Title: PA 34:2

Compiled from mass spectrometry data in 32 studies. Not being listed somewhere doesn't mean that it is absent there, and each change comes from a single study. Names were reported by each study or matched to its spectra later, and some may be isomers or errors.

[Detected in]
* blood plasma (Homo sapiens) [6 studies]
* liver (Mus musculus) [5 studies]
* sciatic nerve (Mus musculus) [3 studies]
* blood serum (Homo sapiens) [2 studies]
* Huh-7 Lok cells (Homo sapiens) [2 studies]
* kidney (Mus musculus) [2 studies]
* cultured cells (Trypanosoma brucei brucei) [2 studies]
* leaf (Arabidopsis thaliana) [1 study]
* root (Arabidopsis thaliana) [1 study]
* white adipose tissue (Homo sapiens) [1 study]
* pancreatic cyst fluid (Homo sapiens) [1 study]
* skeletal muscle (Homo sapiens) [1 study]
* muscle (Homo sapiens) [1 study]
* liver (Homo sapiens) [1 study]
* hepatocytes (Homo sapiens) [1 study]
* umbilical cord blood plasma (Homo sapiens) [1 study]
* cord blood plasma (Homo sapiens) [1 study]
* adipose stem cells (Homo sapiens) [1 study]
* blood plasma (Mus musculus) [1 study]
* retina (Mus musculus) [1 study]
* dorsal root ganglion (Mus musculus) [1 study]
* cerebral cortex (Mus musculus) [1 study]
* skeletal muscle (Mus musculus) [1 study]
* RAW264.7 cells (Mus musculus) [1 study]
* entorhinal cortex (Mus musculus) [1 study]
* primary visual cortex (Mus musculus) [1 study]
* CH12 cells (Mus musculus) [1 study]
* brain (Mus musculus) [1 study]
* spinal cord (Mus musculus) [1 study]
* blood serum (Mus musculus) [1 study]
* Neuro2A cells (Mus musculus) [1 study]

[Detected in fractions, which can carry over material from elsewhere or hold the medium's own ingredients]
* RAW264.7 cells, dense microsomes (Mus musculus) [1 study]
* RAW264.7 cells, mitochondria (Mus musculus) [1 study]
* RAW264.7 cells, nucleus (Mus musculus) [1 study]
* RAW264.7 cells, plasma membrane (Mus musculus) [1 study]

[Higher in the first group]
* cerebral cortex of male C57BL/6J mice | aged (112 weeks) vs young (8 weeks) | 1.7× (n=5)

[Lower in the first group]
* maternal blood plasma from pregnant women | delivery vs first trimester | 1.6× (n=56)
* brain of Plp1-iCKO-Myrf mice | Cre-positive (Myrf loss) vs Cre-negative, 6 weeks after tamoxifen | 2.7× (n=3)
* brain of Plp1-iCKO-Myrf mice | Cre-positive (Myrf loss) vs Cre-negative, 12 weeks after tamoxifen | 2.4× (n=5)
* brain of Plp1-iCKO-Myrf mice | Cre-positive (Myrf loss) vs Cre-negative, 18 weeks after tamoxifen | 2.1× (n=6)
* brain of Plp1-iCKO-Myrf mice | Cre-positive (Myrf loss) vs Cre-negative, 24 weeks after tamoxifen | 6.1× (n=4)
* spinal cord of Plp1-iCKO-Myrf mice | Cre-positive (Myrf loss) vs Cre-negative, 12 weeks after tamoxifen | 2.5× (n=5)
* spinal cord of Plp1-iCKO-Myrf mice | Cre-positive (Myrf loss) vs Cre-negative, 18 weeks after tamoxifen | 2.6× (n=8)